Title: Rgs19, Regulator of G-protein signaling 19 in Rattus norvegicus [O70521]

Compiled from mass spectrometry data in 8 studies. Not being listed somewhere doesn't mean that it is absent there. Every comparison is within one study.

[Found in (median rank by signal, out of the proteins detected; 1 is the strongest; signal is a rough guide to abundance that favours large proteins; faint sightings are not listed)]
- spleen [rank 1100 of 2600 (1 study)]
- bone marrow mesenchymal stromal cells [rank 3200 of 7300 (1 study)]
- NR8383 cells [rank 3700 of 6000 (1 study)]
- hippocampus [rank 4900 of 8500 (2 studies, 4500 to 5300)]

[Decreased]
- thapsigargin 200 nM (16 h) vs untreated [rat INS-1E insulinoma cells]: 1.7× (n=2)
- 1 day of differentiation vs undifferentiated myoblasts [membrane-enriched fraction of rat L6 myoblast cell line differentiated into myotubes]: 1.5× (n=3)
- 3 days of differentiation vs undifferentiated myoblasts [membrane-enriched fraction of rat L6 myoblast cell line differentiated into myotubes]: 1.7× (n=3)
- 7-day myotubes vs undifferentiated myoblasts [membrane-enriched fraction of rat L6 myoblast cell line differentiated into myotubes]: 2× (n=3)
- bronchopulmonary dysplasia model with vehicle vs sham [lungs of neonatal rats]: quantified only in Sham (n=6)